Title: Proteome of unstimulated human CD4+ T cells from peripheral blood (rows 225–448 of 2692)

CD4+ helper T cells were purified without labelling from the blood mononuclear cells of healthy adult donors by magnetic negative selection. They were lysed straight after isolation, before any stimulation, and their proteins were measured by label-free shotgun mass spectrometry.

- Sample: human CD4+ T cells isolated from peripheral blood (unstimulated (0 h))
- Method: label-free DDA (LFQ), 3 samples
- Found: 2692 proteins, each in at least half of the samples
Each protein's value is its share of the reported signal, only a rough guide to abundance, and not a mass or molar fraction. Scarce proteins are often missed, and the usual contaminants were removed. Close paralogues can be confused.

{"gene": "HADHA", "accession": "P40939", "description": "Trifunctional enzyme subunit alpha, mitochondrial", "amount (%)": 0.063}
{"gene": "GSTP1", "accession": "P09211", "description": "Glutathione S-transferase P", "amount (%)": 0.063}
{"gene": "CNDP2", "accession": "Q96KP4", "description": "Cytosolic non-specific dipeptidase", "amount (%)": 0.063}
{"gene": "PGM2", "accession": "Q96G03", "description": "Phosphopentomutase", "amount (%)": 0.063}
{"gene": "LTA4H", "accession": "P09960", "description": "Leukotriene A-4 hydrolase", "amount (%)": 0.063}
{"gene": "HDGF", "accession": "P51858", "description": "Hepatoma-derived growth factor", "amount (%)": 0.063}
{"gene": "MRTO4", "accession": "Q9UKD2", "description": "mRNA turnover protein 4 homolog", "amount (%)": 0.062}
{"gene": "SUN2", "accession": "Q9UH99", "description": "SUN domain-containing protein 2", "amount (%)": 0.062}
{"gene": "RPL29", "accession": "P47914", "description": "Large ribosomal subunit protein eL29", "amount (%)": 0.062}
{"gene": "SSB", "accession": "P05455", "description": "Lupus La protein", "amount (%)": 0.062}
{"gene": "ARF1/ARF3", "accession": "P84077", "description": "ADP-ribosylation factor 1", "amount (%)": 0.061}
{"gene": "SF3B1", "accession": "O75533", "description": "Splicing factor 3B subunit 1", "amount (%)": 0.061}
{"gene": "PRPF8", "accession": "Q6P2Q9", "description": "Pre-mRNA-processing-splicing factor 8", "amount (%)": 0.06}
{"gene": "GMFG", "accession": "O60234", "description": "Glia maturation factor gamma", "amount (%)": 0.06}
{"gene": "SOD1", "accession": "P00441", "description": "Superoxide dismutase [Cu-Zn]", "amount (%)": 0.06}
{"gene": "CCT7", "accession": "Q99832", "description": "T-complex protein 1 subunit eta", "amount (%)": 0.059}
{"gene": "KHSRP", "accession": "Q92945", "description": "Far upstream element-binding protein 2", "amount (%)": 0.059}
{"gene": "GSR", "accession": "P00390", "description": "Glutathione reductase, mitochondrial", "amount (%)": 0.059}
{"gene": "SEPTIN7", "accession": "Q16181", "description": "Septin-7", "amount (%)": 0.059}
{"gene": "FYB1", "accession": "O15117", "description": "FYN-binding protein 1", "amount (%)": 0.059}
{"gene": "TRIM28", "accession": "Q13263", "description": "Transcription intermediary factor 1-beta", "amount (%)": 0.058}
{"gene": "VDAC1", "accession": "P21796", "description": "Non-selective voltage-gated ion channel VDAC1", "amount (%)": 0.057}
{"gene": "RPS19", "accession": "P39019", "description": "Small ribosomal subunit protein eS19", "amount (%)": 0.057}
{"gene": "RPS16", "accession": "P62249", "description": "Small ribosomal subunit protein uS9", "amount (%)": 0.057}
{"gene": "SUMO2/SUMO4/SUMO3", "accession": "P61956", "description": "Small ubiquitin-related modifier 2", "amount (%)": 0.056}
{"gene": "NONO", "accession": "Q15233", "description": "Non-POU domain-containing octamer-binding protein", "amount (%)": 0.056}
{"gene": "STAT1", "accession": "P42224", "description": "Signal transducer and activator of transcription 1-alpha/beta", "amount (%)": 0.056}
{"gene": "EIF5A/EIF5AL1", "accession": "P63241", "description": "Eukaryotic translation initiation factor 5A-1", "amount (%)": 0.056}
{"gene": "NHERF1", "accession": "O14745", "description": "Na(+)/H(+) exchange regulatory cofactor NHE-RF1", "amount (%)": 0.056}
{"gene": "NPM1", "accession": "P06748", "description": "Nucleophosmin", "amount (%)": 0.055}
{"gene": "PARK7", "accession": "Q99497", "description": "Parkinson disease protein 7", "amount (%)": 0.055}
{"gene": "SND1", "accession": "Q7KZF4", "description": "Staphylococcal nuclease domain-containing protein 1", "amount (%)": 0.055}
{"gene": "FBL", "accession": "P22087", "description": "rRNA 2'-O-methyltransferase fibrillarin", "amount (%)": 0.054}
{"gene": "IDH2", "accession": "P48735", "description": "Isocitrate dehydrogenase [NADP], mitochondrial", "amount (%)": 0.054}
{"gene": "CCT4", "accession": "P50991", "description": "T-complex protein 1 subunit delta", "amount (%)": 0.054}
{"gene": "EHD1", "accession": "Q9H4M9", "description": "EH domain-containing protein 1", "amount (%)": 0.053}
{"gene": "CAND1", "accession": "Q86VP6", "description": "Cullin-associated NEDD8-dissociated protein 1", "amount (%)": 0.053}
{"gene": "RNF213", "accession": "Q63HN8", "description": "E3 ubiquitin-protein ligase RNF213", "amount (%)": 0.053}
{"gene": "SF3B3", "accession": "Q15393", "description": "Splicing factor 3B subunit 3", "amount (%)": 0.053}
{"gene": "RBMX", "accession": "P38159", "description": "RNA-binding motif protein, X chromosome", "amount (%)": 0.052}
{"gene": "ANXA11", "accession": "P50995", "description": "Annexin A11", "amount (%)": 0.052}
{"gene": "LASP1", "accession": "Q14847", "description": "LIM and SH3 domain protein 1", "amount (%)": 0.052}
{"gene": "CAPNS1", "accession": "P04632", "description": "Calpain small subunit 1", "amount (%)": 0.051}
{"gene": "PSIP1", "accession": "O75475", "description": "PC4 and SFRS1-interacting protein", "amount (%)": 0.051}
{"gene": "MVP", "accession": "Q14764", "description": "Major vault protein", "amount (%)": 0.05}
{"gene": "RPL18", "accession": "Q07020", "description": "Large ribosomal subunit protein eL18", "amount (%)": 0.05}
{"gene": "TES", "accession": "Q9UGI8", "description": "Testin", "amount (%)": 0.05}
{"gene": "RPS15A", "accession": "P62244", "description": "Small ribosomal subunit protein uS8", "amount (%)": 0.049}
{"gene": "PPP2R1A", "accession": "P30153", "description": "Serine/threonine-protein phosphatase 2A 65 kDa regulatory subunit A alpha isoform", "amount (%)": 0.049}
{"gene": "SEPTIN1", "accession": "Q8WYJ6", "description": "Septin-1", "amount (%)": 0.049}
{"gene": "SF3B2", "accession": "Q13435", "description": "Splicing factor 3B subunit 2", "amount (%)": 0.049}
{"gene": "EEF1D", "accession": "P29692", "description": "Elongation factor 1-delta", "amount (%)": 0.048}
{"gene": "EEF1G", "accession": "P26641", "description": "Elongation factor 1-gamma", "amount (%)": 0.048}
{"gene": "SNRNP200", "accession": "O75643", "description": "U5 small nuclear ribonucleoprotein 200 kDa helicase", "amount (%)": 0.048}
{"gene": "PNP", "accession": "P00491", "description": "Purine nucleoside phosphorylase", "amount (%)": 0.048}
{"gene": "ARHGEF1", "accession": "Q92888", "description": "Rho guanine nucleotide exchange factor 1", "amount (%)": 0.048}
{"gene": "PSMA7", "accession": "O14818", "description": "Proteasome subunit alpha type-7", "amount (%)": 0.048}
{"gene": "ERH", "accession": "P84090", "description": "Enhancer of rudimentary homolog", "amount (%)": 0.048}
{"gene": "RPS10/RPS10P5", "accession": "P46783", "description": "Small ribosomal subunit protein eS10", "amount (%)": 0.047}
{"gene": "SRP14", "accession": "P37108", "description": "Signal recognition particle 14 kDa protein", "amount (%)": 0.047}
{"gene": "RPL17", "accession": "P18621", "description": "Large ribosomal subunit protein uL22", "amount (%)": 0.047}
{"gene": "TUBA4A", "accession": "P68366", "description": "Tubulin alpha-4A chain", "amount (%)": 0.047}
{"gene": "PDCD4", "accession": "Q53EL6", "description": "Programmed cell death protein 4", "amount (%)": 0.047}
{"gene": "RPN1", "accession": "P04843", "description": "Dolichyl-diphosphooligosaccharide--protein glycosyltransferase subunit 1", "amount (%)": 0.047}
{"gene": "PABPC1", "accession": "P11940", "description": "Polyadenylate-binding protein 1", "amount (%)": 0.047}
{"gene": "COX4I1", "accession": "P13073", "description": "Cytochrome c oxidase subunit 4 isoform 1, mitochondrial", "amount (%)": 0.046}
{"gene": "PSMA1", "accession": "P25786", "description": "Proteasome subunit alpha type-1", "amount (%)": 0.046}
{"gene": "DGKA", "accession": "P23743", "description": "Diacylglycerol kinase alpha", "amount (%)": 0.046}
{"gene": "RPS17", "accession": "P08708", "description": "Small ribosomal subunit protein eS17", "amount (%)": 0.046}
{"gene": "CNN2", "accession": "Q99439", "description": "Calponin-2", "amount (%)": 0.046}
{"gene": "RTCB", "accession": "Q9Y3I0", "description": "RNA-splicing ligase RtcB homolog", "amount (%)": 0.046}
{"gene": "STAM", "accession": "Q92783", "description": "Signal transducing adapter molecule 1", "amount (%)": 0.045}
{"gene": "MTHFD1", "accession": "P11586", "description": "C-1-tetrahydrofolate synthase, cytoplasmic", "amount (%)": 0.045}
{"gene": "USP5", "accession": "P45974", "description": "Ubiquitin carboxyl-terminal hydrolase 5", "amount (%)": 0.045}
{"gene": "HSD17B10", "accession": "Q99714", "description": "3-hydroxyacyl-CoA dehydrogenase type-2", "amount (%)": 0.045}
{"gene": "RPL15", "accession": "P61313", "description": "Large ribosomal subunit protein eL15", "amount (%)": 0.045}
{"gene": "CANX", "accession": "P27824", "description": "Calnexin", "amount (%)": 0.044}
{"gene": "FUS", "accession": "P35637", "description": "RNA-binding protein FUS", "amount (%)": 0.043}
{"gene": "ZYX", "accession": "Q15942", "description": "Zyxin", "amount (%)": 0.043}
{"gene": "RPS20", "accession": "P60866", "description": "Small ribosomal subunit protein uS10", "amount (%)": 0.043}
{"gene": "RPL12", "accession": "P30050", "description": "Large ribosomal subunit protein uL11", "amount (%)": 0.043}
{"gene": "HLA-A", "accession": "P04439", "description": "HLA class I histocompatibility antigen, A alpha chain", "amount (%)": 0.043}
{"gene": "ATP5PO", "accession": "P48047", "description": "ATP synthase peripheral stalk subunit OSCP, mitochondrial", "amount (%)": 0.043}
{"gene": "RPS12", "accession": "P25398", "description": "Small ribosomal subunit protein eS12", "amount (%)": 0.042}
{"gene": "CYRIB", "accession": "Q9NUQ9", "description": "CYFIP-related Rac1 interactor B", "amount (%)": 0.042}
{"gene": "LBR", "accession": "Q14739", "description": "Delta(14)-sterol reductase LBR", "amount (%)": 0.042}
{"gene": "RPL31", "accession": "P62899", "description": "Large ribosomal subunit protein eL31", "amount (%)": 0.042}
{"gene": "RAP1B/RAP1BL", "accession": "P61224", "description": "Ras-related protein Rap-1b", "amount (%)": 0.042}
{"gene": "RPL22", "accession": "P35268", "description": "Large ribosomal subunit protein eL22", "amount (%)": 0.042}
{"gene": "RPL10A", "accession": "P62906", "description": "Large ribosomal subunit protein uL1", "amount (%)": 0.042}
{"gene": "HNRNPUL2", "accession": "Q1KMD3", "description": "Heterogeneous nuclear ribonucleoprotein U-like protein 2", "amount (%)": 0.042}
{"gene": "CBX3", "accession": "Q13185", "description": "Chromobox protein homolog 3", "amount (%)": 0.042}
{"gene": "CCAR2", "accession": "Q8N163", "description": "Cell cycle and apoptosis regulator protein 2", "amount (%)": 0.042}
{"gene": "TPR", "accession": "P12270", "description": "Nucleoprotein TPR", "amount (%)": 0.042}
{"gene": "VDAC2", "accession": "P45880", "description": "Non-selective voltage-gated ion channel VDAC2", "amount (%)": 0.041}
{"gene": "SH3BGRL", "accession": "O75368", "description": "Adapter SH3BGRL", "amount (%)": 0.041}
{"gene": "ATP5PD", "accession": "O75947", "description": "ATP synthase peripheral stalk subunit d, mitochondrial", "amount (%)": 0.041}
{"gene": "NAP1L4", "accession": "Q99733", "description": "Nucleosome assembly protein 1-like 4", "amount (%)": 0.041}
{"gene": "S100A11", "accession": "P31949", "description": "Protein S100-A11", "amount (%)": 0.041}
{"gene": "SLC25A3", "accession": "Q00325", "description": "Solute carrier family 25 member 3", "amount (%)": 0.041}
{"gene": "CDC42", "accession": "P60953", "description": "Cell division control protein 42 homolog", "amount (%)": 0.041}
{"gene": "KHDRBS1", "accession": "Q07666", "description": "KH domain-containing, RNA-binding, signal transduction-associated protein 1", "amount (%)": 0.041}
{"gene": "PDIA4", "accession": "P13667", "description": "Protein disulfide-isomerase A4", "amount (%)": 0.04}
{"gene": "RPA1", "accession": "P27694", "description": "Replication protein A 70 kDa DNA-binding subunit", "amount (%)": 0.04}
{"gene": "RAB11B/RAB11A", "accession": "Q15907", "description": "Ras-related protein Rab-11B", "amount (%)": 0.04}
{"gene": "PSMA5", "accession": "P28066", "description": "Proteasome subunit alpha type-5", "amount (%)": 0.04}
{"gene": "PDCD6IP", "accession": "Q8WUM4", "description": "Programmed cell death 6-interacting protein", "amount (%)": 0.04}
{"gene": "YBX1", "accession": "P67809", "description": "Y-box-binding protein 1", "amount (%)": 0.039}
{"gene": "LCK", "accession": "P06239", "description": "Tyrosine-protein kinase Lck", "amount (%)": 0.039}
{"gene": "DBI", "accession": "P07108", "description": "Acyl-CoA-binding protein", "amount (%)": 0.039}
{"gene": "CSK", "accession": "P41240", "description": "Tyrosine-protein kinase CSK", "amount (%)": 0.039}
{"gene": "SF3A1", "accession": "Q15459", "description": "Splicing factor 3A subunit 1", "amount (%)": 0.039}
{"gene": "EFTUD2", "accession": "Q15029", "description": "116 kDa U5 small nuclear ribonucleoprotein component", "amount (%)": 0.039}
{"gene": "AK2", "accession": "P54819", "description": "Adenylate kinase 2, mitochondrial", "amount (%)": 0.039}
{"gene": "PPIB", "accession": "P23284", "description": "Peptidyl-prolyl cis-trans isomerase B", "amount (%)": 0.039}
{"gene": "EIF3A", "accession": "Q14152", "description": "Eukaryotic translation initiation factor 3 subunit A", "amount (%)": 0.039}
{"gene": "EPB41", "accession": "P11171", "description": "Protein 4.1", "amount (%)": 0.039}
{"gene": "RAB1B", "accession": "Q9H0U4", "description": "Ras-related protein Rab-1B", "amount (%)": 0.039}
{"gene": "IMMT", "accession": "Q16891", "description": "MICOS complex subunit MIC60", "amount (%)": 0.038}
{"gene": "DIAPH1", "accession": "O60610", "description": "Protein diaphanous homolog 1", "amount (%)": 0.038}
{"gene": "DEFA3/DEFA1", "accession": "P59666", "description": "Neutrophil defensin 3", "amount (%)": 0.038}
{"gene": "RPL11", "accession": "P62913", "description": "Large ribosomal subunit protein uL5", "amount (%)": 0.038}
{"gene": "SERBP1", "accession": "Q8NC51", "description": "SERPINE1 mRNA-binding protein 1", "amount (%)": 0.038}
{"gene": "ALDH9A1", "accession": "P49189", "description": "4-trimethylaminobutyraldehyde dehydrogenase", "amount (%)": 0.038}
{"gene": "SEPTIN2", "accession": "Q15019", "description": "Septin-2", "amount (%)": 0.038}
{"gene": "VCL", "accession": "P18206", "description": "Vinculin", "amount (%)": 0.037}
{"gene": "SQOR", "accession": "Q9Y6N5", "description": "Sulfide:quinone oxidoreductase, mitochondrial", "amount (%)": 0.037}
{"gene": "HADHB", "accession": "P55084", "description": "Trifunctional enzyme subunit beta, mitochondrial", "amount (%)": 0.037}
{"gene": "NNT", "accession": "Q13423", "description": "NAD(P) transhydrogenase, mitochondrial", "amount (%)": 0.037}
{"gene": "CAPN1", "accession": "P07384", "description": "Calpain-1 catalytic subunit", "amount (%)": 0.037}
{"gene": "UGP2", "accession": "Q16851", "description": "UTP--glucose-1-phosphate uridylyltransferase", "amount (%)": 0.037}
{"gene": "SARNP", "accession": "P82979", "description": "SAP domain-containing ribonucleoprotein", "amount (%)": 0.037}
{"gene": "YWHAQ", "accession": "P27348", "description": "14-3-3 protein theta", "amount (%)": 0.037}
{"gene": "DDX1", "accession": "Q92499", "description": "ATP-dependent RNA helicase DDX1", "amount (%)": 0.036}
{"gene": "TWF2", "accession": "Q6IBS0", "description": "Twinfilin-2", "amount (%)": 0.036}
{"gene": "RPS5", "accession": "P46782", "description": "Small ribosomal subunit protein uS7", "amount (%)": 0.036}
{"gene": "IFI16", "accession": "Q16666", "description": "Gamma-interferon-inducible protein 16", "amount (%)": 0.036}
{"gene": "AKR1B1", "accession": "P15121", "description": "Aldo-keto reductase family 1 member B1", "amount (%)": 0.036}
{"gene": "HINT1", "accession": "P49773", "description": "Adenosine 5'-monophosphoramidase HINT1", "amount (%)": 0.036}
{"gene": "SDHA", "accession": "P31040", "description": "Succinate dehydrogenase [ubiquinone] flavoprotein subunit, mitochondrial", "amount (%)": 0.036}
{"gene": "SSBP1", "accession": "Q04837", "description": "Single-stranded DNA-binding protein, mitochondrial", "amount (%)": 0.036}
{"gene": "RPL9", "accession": "P32969", "description": "Large ribosomal subunit protein uL6", "amount (%)": 0.036}
{"gene": "HMGN2/HMGN3", "accession": "P05204", "description": "Non-histone chromosomal protein HMG-17", "amount (%)": 0.036}
{"gene": "CAPG", "accession": "P40121", "description": "Macrophage-capping protein", "amount (%)": 0.036}
{"gene": "STK4", "accession": "Q13043", "description": "Serine/threonine-protein kinase 4", "amount (%)": 0.035}
{"gene": "EIF4A3", "accession": "P38919", "description": "Eukaryotic initiation factor 4A-III", "amount (%)": 0.035}
{"gene": "DHX15", "accession": "O43143", "description": "ATP-dependent RNA helicase DHX15", "amount (%)": 0.035}
{"gene": "HSPA4", "accession": "P34932", "description": "Heat shock 70 kDa protein 4", "amount (%)": 0.035}
{"gene": "RBM14", "accession": "Q96PK6", "description": "RNA-binding protein 14", "amount (%)": 0.035}
{"gene": "EPRS1", "accession": "P07814", "description": "Bifunctional glutamate/proline--tRNA ligase", "amount (%)": 0.035}
{"gene": "SMC1A", "accession": "Q14683", "description": "Structural maintenance of chromosomes protein 1A", "amount (%)": 0.035}
{"gene": "COPA", "accession": "P53621", "description": "Coatomer subunit alpha", "amount (%)": 0.035}
{"gene": "GIMAP1", "accession": "Q8WWP7", "description": "GTPase IMAP family member 1", "amount (%)": 0.034}
{"gene": "MAPRE1", "accession": "Q15691", "description": "Microtubule-associated protein RP/EB family member 1", "amount (%)": 0.034}
{"gene": "SFXN1", "accession": "Q9H9B4", "description": "Sideroflexin-1", "amount (%)": 0.034}
{"gene": "RPS6", "accession": "P62753", "description": "Small ribosomal subunit protein eS6", "amount (%)": 0.034}
{"gene": "C1QBP", "accession": "Q07021", "description": "Complement component 1 Q subcomponent-binding protein, mitochondrial", "amount (%)": 0.034}
{"gene": "UBE2L3", "accession": "P68036", "description": "Ubiquitin-conjugating enzyme E2 L3", "amount (%)": 0.034}
{"gene": "HNRNPH3", "accession": "P31942", "description": "Heterogeneous nuclear ribonucleoprotein H3", "amount (%)": 0.034}
{"gene": "ARPC5", "accession": "O15511", "description": "Actin-related protein 2/3 complex subunit 5", "amount (%)": 0.034}
{"gene": "RPL13A/RPL13AP3", "accession": "P40429", "description": "Large ribosomal subunit protein uL13", "amount (%)": 0.034}
{"gene": "B2M", "accession": "P61769", "description": "Beta-2-microglobulin", "amount (%)": 0.034}
{"gene": "GSTK1", "accession": "Q9Y2Q3", "description": "Glutathione S-transferase kappa 1", "amount (%)": 0.034}
{"gene": "SH3BP1", "accession": "Q9Y3L3", "description": "SH3 domain-binding protein 1", "amount (%)": 0.034}
{"gene": "PRDX5", "accession": "P30044", "description": "Peroxiredoxin-5, mitochondrial", "amount (%)": 0.034}
{"gene": "CORO7", "accession": "P57737", "description": "Coronin-7", "amount (%)": 0.033}
{"gene": "COX5B", "accession": "P10606", "description": "Cytochrome c oxidase subunit 5B, mitochondrial", "amount (%)": 0.033}
{"gene": "BLM", "accession": "P54132", "description": "RecQ-like DNA helicase BLM", "amount (%)": 0.033}
{"gene": "THRAP3", "accession": "Q9Y2W1", "description": "Thyroid hormone receptor-associated protein 3", "amount (%)": 0.033}
{"gene": "MT-CO2", "accession": "P00403", "description": "Cytochrome c oxidase subunit 2", "amount (%)": 0.033}
{"gene": "RBBP4", "accession": "Q09028", "description": "Histone-binding protein RBBP4", "amount (%)": 0.033}
{"gene": "PAK2", "accession": "Q13177", "description": "Serine/threonine-protein kinase PAK 2", "amount (%)": 0.033}
{"gene": "RAB7A", "accession": "P51149", "description": "Ras-related protein Rab-7a", "amount (%)": 0.032}
{"gene": "RPS25", "accession": "P62851", "description": "Small ribosomal subunit protein eS25", "amount (%)": 0.032}
{"gene": "RHOG", "accession": "P84095", "description": "Rho-related GTP-binding protein RhoG", "amount (%)": 0.032}
{"gene": "SARS1", "accession": "P49591", "description": "Serine--tRNA ligase, cytoplasmic", "amount (%)": 0.032}
{"gene": "DARS1", "accession": "P14868", "description": "Aspartate--tRNA ligase, cytoplasmic", "amount (%)": 0.032}
{"gene": "GOT2", "accession": "P00505", "description": "Aspartate aminotransferase, mitochondrial", "amount (%)": 0.032}
{"gene": "COX5A", "accession": "P20674", "description": "Cytochrome c oxidase subunit 5A, mitochondrial", "amount (%)": 0.032}
{"gene": "SUCLG2", "accession": "Q96I99", "description": "Succinate--CoA ligase [GDP-forming] subunit beta, mitochondrial", "amount (%)": 0.031}
{"gene": "ETFA", "accession": "P13804", "description": "Electron transfer flavoprotein subunit alpha, mitochondrial", "amount (%)": 0.031}
{"gene": "PFKL", "accession": "P17858", "description": "ATP-dependent 6-phosphofructokinase, liver type", "amount (%)": 0.031}
{"gene": "FMNL1", "accession": "O95466", "description": "Formin-like protein 1", "amount (%)": 0.031}
{"gene": "ARHGAP45", "accession": "Q92619", "description": "Rho GTPase-activating protein 45", "amount (%)": 0.031}
{"gene": "PSMA2", "accession": "P25787", "description": "Proteasome subunit alpha type-2", "amount (%)": 0.031}
{"gene": "RPL27A", "accession": "P46776", "description": "Large ribosomal subunit protein uL15", "amount (%)": 0.031}
{"gene": "DBNL", "accession": "Q9UJU6", "description": "Drebrin-like protein", "amount (%)": 0.031}
{"gene": "MAP4", "accession": "P27816", "description": "Microtubule-associated protein 4", "amount (%)": 0.031}
{"gene": "ARL6IP5", "accession": "O75915", "description": "PRA1 family protein 3", "amount (%)": 0.03}
{"gene": "CDV3", "accession": "Q9UKY7", "description": "Protein CDV3 homolog", "amount (%)": 0.03}
{"gene": "CBR1", "accession": "P16152", "description": "Carbonyl reductase [NADPH] 1", "amount (%)": 0.03}
{"gene": "LRRFIP1", "accession": "Q32MZ4", "description": "Leucine-rich repeat flightless-interacting protein 1", "amount (%)": 0.03}
{"gene": "ALYREF", "accession": "Q86V81", "description": "THO complex subunit 4", "amount (%)": 0.03}
{"gene": "OGDH", "accession": "Q02218", "description": "2-oxoglutarate dehydrogenase complex component E1", "amount (%)": 0.03}
{"gene": "GLOD4", "accession": "Q9HC38", "description": "Glyoxalase domain-containing protein 4", "amount (%)": 0.03}
{"gene": "IQGAP2", "accession": "Q13576", "description": "Ras GTPase-activating-like protein IQGAP2", "amount (%)": 0.03}
{"gene": "RPL27", "accession": "P61353", "description": "Large ribosomal subunit protein eL27", "amount (%)": 0.029}
{"gene": "HNRNPUL1", "accession": "Q9BUJ2", "description": "Heterogeneous nuclear ribonucleoprotein U-like protein 1", "amount (%)": 0.029}
{"gene": "UGDH", "accession": "O60701", "description": "UDP-glucose 6-dehydrogenase", "amount (%)": 0.029}
{"gene": "RPL21", "accession": "P46778", "description": "Large ribosomal subunit protein eL21", "amount (%)": 0.029}
{"gene": "RPS6KA3", "accession": "P51812", "description": "Ribosomal protein S6 kinase alpha-3", "amount (%)": 0.029}
{"gene": "AP2B1", "accession": "P63010", "description": "AP-2 complex subunit beta", "amount (%)": 0.029}
{"gene": "S100A6", "accession": "P06703", "description": "Protein S100-A6", "amount (%)": 0.029}
{"gene": "YWHAG", "accession": "P61981", "description": "14-3-3 protein gamma", "amount (%)": 0.029}
{"gene": "WAS", "accession": "P42768", "description": "Actin nucleation-promoting factor WAS", "amount (%)": 0.029}
{"gene": "UBE2V1", "accession": "Q13404", "description": "Ubiquitin-conjugating enzyme E2 variant 1", "amount (%)": 0.029}
{"gene": "RPL24", "accession": "P83731", "description": "Large ribosomal subunit protein eL24", "amount (%)": 0.028}
{"gene": "AHCY", "accession": "P23526", "description": "Adenosylhomocysteinase", "amount (%)": 0.028}
{"gene": "LRPPRC", "accession": "P42704", "description": "Leucine-rich PPR motif-containing protein, mitochondrial", "amount (%)": 0.028}
{"gene": "SRSF7", "accession": "Q16629", "description": "Serine/arginine-rich splicing factor 7", "amount (%)": 0.028}
{"gene": "VDAC3", "accession": "Q9Y277", "description": "Non-selective voltage-gated ion channel VDAC3", "amount (%)": 0.028}
{"gene": "HNRNPA0", "accession": "Q13151", "description": "Heterogeneous nuclear ribonucleoprotein A0", "amount (%)": 0.028}
{"gene": "DOCK2", "accession": "Q92608", "description": "Dedicator of cytokinesis protein 2", "amount (%)": 0.028}
{"gene": "RPL36", "accession": "Q9Y3U8", "description": "Large ribosomal subunit protein eL36", "amount (%)": 0.028}
{"gene": "RPS9", "accession": "P46781", "description": "Small ribosomal subunit protein uS4", "amount (%)": 0.028}
{"gene": "PCBP2", "accession": "Q15366", "description": "Poly(rC)-binding protein 2", "amount (%)": 0.028}
{"gene": "KARS1", "accession": "Q15046", "description": "Lysine--tRNA ligase", "amount (%)": 0.028}
{"gene": "NME1", "accession": "P15531", "description": "Nucleoside diphosphate kinase A", "amount (%)": 0.028}
{"gene": "PSMB1", "accession": "P20618", "description": "Proteasome subunit beta type-1", "amount (%)": 0.028}
{"gene": "DKC1", "accession": "O60832", "description": "H/ACA ribonucleoprotein complex subunit DKC1", "amount (%)": 0.028}
{"gene": "ATP1A1", "accession": "P05023", "description": "Sodium/potassium-transporting ATPase subunit alpha-1", "amount (%)": 0.028}
{"gene": "BANF1", "accession": "O75531", "description": "Barrier-to-autointegration factor", "amount (%)": 0.028}
{"gene": "RPS21", "accession": "P63220", "description": "Small ribosomal subunit protein eS21", "amount (%)": 0.028}
{"gene": "DDX5", "accession": "P17844", "description": "Probable ATP-dependent RNA helicase DDX5", "amount (%)": 0.028}